## Proteins of mouse lung from a Pseudomonas aeruginosa pneumonia and CbpD immunization study (rows 1–331 of 3983)

Whole lungs were taken from mice in a study of CbpD, a lytic polysaccharide monooxygenase secreted by the bacterium Pseudomonas aeruginosa, which the authors identify as a virulence factor in pneumonia. Some mice were immunized with CbpD before lung infection. Here all conditions are pooled to describe the lung proteome as a whole.

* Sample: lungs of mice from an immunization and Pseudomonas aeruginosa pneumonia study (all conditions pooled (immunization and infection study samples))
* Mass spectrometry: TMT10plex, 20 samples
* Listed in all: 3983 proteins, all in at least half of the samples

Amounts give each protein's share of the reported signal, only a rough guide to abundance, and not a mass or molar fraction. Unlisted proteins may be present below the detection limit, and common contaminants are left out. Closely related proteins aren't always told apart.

| Symbol | Amount (%) |
| --- | --- |
| Hbb-bs | 1.5 |
| Alb | 1.5 |
| C3 | 1.1 |
| Ahnak | 0.98 |
| Hba | 0.79 |
| Mug1 | 0.74 |
| Serpina1c | 0.72 |
| Serpina3k | 0.67 |
| Pzp | 0.63 |
| Tf | 0.63 |
| Cbr2 | 0.61 |
| Actb | 0.56 |
| Msn | 0.53 |
| Myh9 | 0.52 |
| Sptan1 | 0.51 |
| Sec14l3 | 0.48 |
| Flna | 0.39 |
| Fasn | 0.38 |
| Hbb-b2 | 0.38 |
| Vcl | 0.36 |
| Tln1 | 0.36 |
| Dpysl2 | 0.35 |
| Sptbn1 | 0.33 |
| Aldh1a1 | 0.32 |
| Hspa8 | 0.3 |
| Chil3 | 0.29 |
| Calr | 0.28 |
| Eno1 | 0.28 |
| Plec | 0.28 |
| Ces1d | 0.28 |
| Prdx6 | 0.28 |
| Eef2 | 0.28 |
| Selenbp1/Selenbp2 | 0.28 |
| Hpx | 0.27 |
| Tkt | 0.27 |
| Cltc | 0.27 |
| Pkm | 0.26 |
| Eef1a1 | 0.26 |
| Cp | 0.25 |
| Atp5f1b | 0.25 |
| Gpi | 0.25 |
| Pgd | 0.24 |
| Hsp90b1 | 0.24 |
| Hbb-b1 | 0.24 |
| Itih4 | 0.24 |
| Actn4 | 0.23 |
| Iqgap1 | 0.23 |
| Aldh2 | 0.23 |
| Prdx2 | 0.23 |
| Vcp | 0.22 |
| Gapdh | 0.22 |
| P4hb | 0.22 |
| Lcp1 | 0.22 |
| Spta1 | 0.22 |
| Tubb4b | 0.22 |
| Vim | 0.22 |
| Tpi1 | 0.21 |
| Ltf | 0.21 |
| Hspa5 | 0.21 |
| A1bg | 0.21 |
| Myh10 | 0.21 |
| Gstm1 | 0.21 |
| Serpina3n | 0.2 |
| Aco2 | 0.2 |
| S100a8 | 0.2 |
| Serpinc1 | 0.2 |
| Tuba1a/Tuba1c/Tuba3a | 0.19 |
| Ywhae | 0.19 |
| Uba1 | 0.19 |
| Hp | 0.19 |
| Ace | 0.19 |
| Ogdh | 0.19 |
| C4b | 0.19 |
| Ncl | 0.18 |
| Inmt | 0.18 |
| Cat | 0.18 |
| S100a9 | 0.18 |
| Myh14 | 0.18 |
| Mpo | 0.17 |
| Xdh | 0.17 |
| Ckm | 0.17 |
| Anxa5 | 0.17 |
| Hspa4 | 0.16 |
| Pfn1 | 0.16 |
| Ezr | 0.16 |
| Prx | 0.16 |
| Cfl1 | 0.16 |
| Arhgdib | 0.16 |
| Gdi2 | 0.16 |
| Ywhaz | 0.16 |
| Ldha | 0.16 |
| Tpm1 | 0.16 |
| Samhd1 | 0.15 |
| Ces1c | 0.15 |
| Hspd1 | 0.15 |
| Macf1 | 0.15 |
| Pdia3 | 0.15 |
| Prep | 0.15 |
| Dync1h1 | 0.15 |
| Gsn | 0.15 |
| Aldoa | 0.15 |
| H4c1 | 0.15 |
| Pdia4 | 0.15 |
| Rdx | 0.14 |
| Oat | 0.14 |
| Ehd2 | 0.14 |
| Gda | 0.14 |
| Hyou1 | 0.14 |
| Lmna | 0.14 |
| Myo1c | 0.14 |
| Gsta3 | 0.14 |
| Pgk1 | 0.14 |
| Capn2 | 0.14 |
| Dstn | 0.14 |
| C5 | 0.13 |
| Gstp1/Gstp2 | 0.13 |
| Rab1a | 0.13 |
| Cfb | 0.13 |
| Flnb | 0.13 |
| Ca2 | 0.13 |
| Myl7 | 0.13 |
| Kif5b | 0.13 |
| Nme2 | 0.13 |
| Sptb | 0.13 |
| Acly | 0.13 |
| Actr3 | 0.13 |
| Afm | 0.13 |
| Coro1a | 0.13 |
| Eno3 | 0.13 |
| Capn1 | 0.13 |
| Serpinb6 | 0.13 |
| Pc | 0.13 |
| Me1 | 0.13 |
| Usp5 | 0.12 |
| Clic5 | 0.12 |
| Idh1 | 0.12 |
| Tppp3 | 0.12 |
| Copb2 | 0.12 |
| Itih1 | 0.12 |
| Pygm | 0.12 |
| Pdia6 | 0.12 |
| Mvp | 0.12 |
| Serpina1b | 0.12 |
| Apoa1 | 0.12 |
| Cndp2 | 0.12 |
| Tagln2 | 0.12 |
| Coro1c | 0.12 |
| Ganab | 0.12 |
| Akr1a1 | 0.12 |
| Atp5f1a | 0.11 |
| Eef1g | 0.11 |
| Serpinb1a | 0.11 |
| Hnrnpd | 0.11 |
| Etfa | 0.11 |
| Mylk | 0.11 |
| Ahcy | 0.11 |
| Cct2 | 0.11 |
| Hnrnpa2b1 | 0.11 |
| Actc1 | 0.11 |
| Anxa6 | 0.11 |
| Map4 | 0.11 |
| Ttn | 0.11 |
| Itih2 | 0.11 |
| Arhgdia | 0.11 |
| Thbs1 | 0.11 |
| Hnrnpa3 | 0.11 |
| Akr1b1 | 0.11 |
| Gpx1 | 0.11 |
| Mthfd1 | 0.11 |
| Wdr1 | 0.11 |
| Orm1 | 0.11 |
| Idh2 | 0.11 |
| Hsp90ab1 | 0.11 |
| Ca3 | 0.11 |
| Myl11 | 0.1 |
| Anxa2 | 0.1 |
| Kng1 | 0.1 |
| Anxa1 | 0.1 |
| Myl12b | 0.1 |
| Ehd1 | 0.1 |
| Sucla2 | 0.1 |
| Mdh2 | 0.1 |
| Clic4 | 0.1 |
| Cfh | 0.099 |
| Akap12 | 0.098 |
| Ssb | 0.098 |
| Dlat | 0.098 |
| Eif4a1 | 0.098 |
| Pls3 | 0.097 |
| Ahsg | 0.097 |
| Lta4h | 0.097 |
| Ap2b1 | 0.097 |
| Wars1 | 0.096 |
| Fh | 0.095 |
| Tnnt3 | 0.095 |
| Hnrnpab | 0.094 |
| Serpinb6b | 0.094 |
| Txnrd1 | 0.093 |
| Ppia | 0.093 |
| Sars1 | 0.093 |
| Tjp1 | 0.092 |
| Atp6v1b2 | 0.09 |
| Blvrb | 0.09 |
| Inhca | 0.089 |
| Prdx1 | 0.089 |
| Fmo2 | 0.089 |
| Fermt2 | 0.089 |
| G6pdx | 0.089 |
| Cavin1 | 0.088 |
| Apoa4 | 0.088 |
| Xpnpep1 | 0.088 |
| Gc | 0.088 |
| Rpl3 | 0.088 |
| Clip1 | 0.087 |
| Apeh | 0.087 |
| Apobec2 | 0.087 |
| Fga | 0.086 |
| Hdlbp | 0.086 |
| Actn1 | 0.086 |
| Mybpc1 | 0.086 |
| Calm3/Calm2/Calm1 | 0.085 |
| Ca1 | 0.085 |
| Ptbp1 | 0.085 |
| Acaa2 | 0.085 |
| Ehd4 | 0.085 |
| Dld | 0.085 |
| Oxct1 | 0.085 |
| Glud1 | 0.085 |
| Eprs1 | 0.085 |
| Lmnb1 | 0.084 |
| Pgm1 | 0.084 |
| Rps3 | 0.083 |
| Mug2 | 0.083 |
| Gsto1 | 0.083 |
| Ppl | 0.082 |
| Dpp3 | 0.082 |
| Cdh5 | 0.082 |
| Pygl | 0.081 |
| Cap1 | 0.081 |
| Aldh1l1 | 0.081 |
| Taldo1 | 0.081 |
| Septin2 | 0.081 |
| Tardbp | 0.08 |
| Ngp | 0.08 |
| Rrbp1 | 0.079 |
| Itih3 | 0.079 |
| Pnp | 0.079 |
| Tpm4 | 0.079 |
| Pakap | 0.079 |
| Gdi1 | 0.079 |
| Hadha | 0.078 |
| Cpn1 | 0.078 |
| Itgam | 0.078 |
| Acss1 | 0.078 |
| Cs | 0.078 |
| Rnpep | 0.077 |
| Adss2 | 0.077 |
| Psmc4 | 0.077 |
| Fgb | 0.077 |
| Lum | 0.077 |
| Blmh | 0.077 |
| Dars1 | 0.077 |
| Atic | 0.076 |
| Serpina6 | 0.076 |
| Hnrnpm | 0.076 |
| Lmo7 | 0.076 |
| Vwa5a | 0.076 |
| Pgam1 | 0.076 |
| Clic1 | 0.076 |
| Hk1 | 0.076 |
| Cavin2 | 0.075 |
| H2-Q10 | 0.075 |
| Canx | 0.075 |
| Serping1 | 0.075 |
| Limch1 | 0.075 |
| Rps10 | 0.075 |
| Myo1b | 0.075 |
| Stip1 | 0.074 |
| H1-2 | 0.074 |
| Ppp2r1a | 0.074 |
| Npm1 | 0.074 |
| Prkar2a | 0.074 |
| Ptgr1 | 0.074 |
| Epb41l2 | 0.074 |
| Cct6a | 0.073 |
| Plg | 0.073 |
| Azgp1 | 0.073 |
| Pgam2 | 0.073 |
| Nme1 | 0.073 |
| Adk | 0.073 |
| Rpl4 | 0.072 |
| Gclc | 0.072 |
| Arpc2 | 0.072 |
| Rab11b | 0.072 |
| Rpl6 | 0.072 |
| Uba2 | 0.072 |
| Tagln | 0.072 |
| Nampt | 0.072 |
| Crat | 0.072 |
| Psmb3 | 0.072 |
| Psme1 | 0.071 |
| Ubc/Ubb/Rps27a/… | 0.071 |
| Rock2 | 0.071 |
| Cd36 | 0.071 |
| Nap1l1 | 0.071 |
| Alad | 0.071 |
| Lamc1 | 0.07 |
| Got2 | 0.07 |
| Cct5 | 0.07 |
| Cbr1 | 0.07 |
| Rpsa | 0.07 |
| Ctnna1 | 0.07 |
| Eea1 | 0.069 |
| Myom2 | 0.069 |
| Ank1 | 0.069 |
| Chi3l1 | 0.069 |
| Postn | 0.068 |
| Anp32a | 0.068 |
| Snd1 | 0.068 |
| Mapk3 | 0.067 |
| Prpf8 | 0.067 |
| Cald1 | 0.067 |
| Clu | 0.067 |
| H2bc7/H2bc3/Hist1h2bp/… | 0.067 |
| Rpl7 | 0.067 |
| Tns1 | 0.067 |
| Cct8 | 0.066 |
| Cpn2 | 0.066 |
| Lrp1 | 0.066 |
| Pabpc1 | 0.066 |
| F2 | 0.066 |

Alongside ordinary cytoskeletal and metabolic proteins, the list carries lung-characteristic enzymes such as carbonyl reductase 2, SEC14-like 3, aldehyde dehydrogenase 1A1 and the macrophage chitinase-like protein Chil3. Hemoglobin, albumin, complement C3 and protease inhibitors rank high because lung is a highly perfused organ that retains blood. Cardiac myosin (Myh6) and skeletal-muscle myosins (Myh8, Myh1) are also abundant, with cardiac myosin outranking SEC14-like 3, so the samples evidently include some heart or chest-wall muscle tissue. The pool includes infected and immunized animals, so inflammatory proteins may be more abundant than in healthy lung.